== Gallus gallus LARP4, HTH La-type RNA-binding domain-containing protein [A0A1D5NYR1] ==

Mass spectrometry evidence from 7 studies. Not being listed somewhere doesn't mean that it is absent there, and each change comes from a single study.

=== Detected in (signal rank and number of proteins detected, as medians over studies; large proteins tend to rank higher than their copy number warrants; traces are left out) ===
- liver | no. 1000 of 5300 (1 study)
- DT40 cells | no. 1200 of 5100 (2 studies, 900 to 1400)
- midbrain | no. 2000 of 5800 (1 study)
- chondrogenic micromass culture | no. 2500 of 5900 (1 study)
- bursa of Fabricius (Gallus gallus with Reticuloendotheliosis virus) | no. 3300 of 5600 (1 study)

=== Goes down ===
- day 15 vs day 1 of chondrogenic culture, in chondrogenic micromass cultures from chicken embryonic limb bud chondroprogenitor cells: 2× (n=3)
- day 6 vs day 1 of chondrogenic culture, in chondrogenic micromass cultures from chicken embryonic limb bud chondroprogenitor cells: 2× (n=3)

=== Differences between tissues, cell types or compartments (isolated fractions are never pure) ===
- migrasomes (collagen) vs cell body, in Gallus gallus embryo cells: 1.5× lower (n=3)
- migrasomes (trypsin) vs cell body, in Gallus gallus embryo cells: 1.6× lower (n=2)